## Plasma metabolites in ME/CFS versus healthy adults, positive-ion targeted panel

Myalgic encephalomyelitis/chronic fatigue syndrome (ME/CFS) is a long-lasting illness marked by disabling fatigue and post-exertional malaise, with no established laboratory marker. Plasma was taken into lithium-heparin tubes from adults of both sexes who met the Institute of Medicine, Canadian and Fukuda criteria, and from healthy controls of similar age. A targeted HILIC tandem mass spectrometry panel covering amino acids, acylcarnitines, purines, sterols, ceramides and phospholipids was read in positive-ion mode.

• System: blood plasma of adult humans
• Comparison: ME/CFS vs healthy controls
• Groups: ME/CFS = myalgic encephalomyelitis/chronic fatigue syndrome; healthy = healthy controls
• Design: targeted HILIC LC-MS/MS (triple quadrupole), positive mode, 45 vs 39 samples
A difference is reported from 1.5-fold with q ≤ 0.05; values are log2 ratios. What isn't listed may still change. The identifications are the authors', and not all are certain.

Of 210 compounds compared, 1 was higher and 2 lower in “ME/CFS” than in “healthy”.

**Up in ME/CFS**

| compound | log2 ratio | q |
| --- | --- | --- |
| BMP 16:0_16:0 | +0.6 | 0.04 |

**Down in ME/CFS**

| name | log2 ratio | q |
| --- | --- | --- |
| Adenosine | -1.1 | 0.005 |
| Cer 18:1;O2/24:2 | -0.7 | 0.0001 |

Three metabolites pass the test, touching lipid and purine handling: BMP (bis(monoacylglycero)phosphate) is a lipid of late endosomes and lysosomes, and ceramide 24:2 is a sphingolipid. Plasma adenosine is quickly cleared by red blood cells, so its level is sensitive to how long blood waits before processing.